**GTP 3',8-cyclase, mitochondrial (CNX2), Arabidopsis thaliana [Q39055]**

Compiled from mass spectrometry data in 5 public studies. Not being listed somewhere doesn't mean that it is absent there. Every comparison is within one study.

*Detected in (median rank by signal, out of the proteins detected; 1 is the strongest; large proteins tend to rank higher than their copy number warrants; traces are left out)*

root | no. 4100 of 7100 (2 studies, 3900 to 4300)
whole plant | no. 6300 of 10000 (1 study)

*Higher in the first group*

8-day-old dark-grown seedlings of Arabidopsis thaliana | lon1-1 mutant vs wild type Col-0 | 1.7x (n=3)

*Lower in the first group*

Arabidopsis thaliana Col-0 plants | nitrogen starvation vs control with nitrogen | 2.8x (n=4)
Arabidopsis thaliana plants | nitrogen starvation vs control with nitrogen, in atg7 knockout | quantified only in atg7 control (n=4)